# Equus caballus HSDL2 Hydroxysteroid dehydrogenase-like protein 2

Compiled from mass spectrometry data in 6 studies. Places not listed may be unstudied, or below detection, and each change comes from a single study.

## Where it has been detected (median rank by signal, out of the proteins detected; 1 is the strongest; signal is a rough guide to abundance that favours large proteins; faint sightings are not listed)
right ventricle — no. 230 of 4600 (1 study)
left ventricle — no. 430 of 3600 (2 studies, 220 to 630)
right atrium — no. 520 of 3900 (2 studies, 310 to 740)
left atrium — no. 750 of 3100 (3 studies, 270 to 800)
superficial digital flexor tendon — no. 1900 of 4600 (1 study)
endometrium — no. 1400 of 2000 (1 study)
myofibroblasts — no. 1800 of 3200 (1 study)
common digital extensor tendon — no. 2100 of 3800 (1 study)
deep digital flexor tendon — no. 2200 of 3900 (1 study)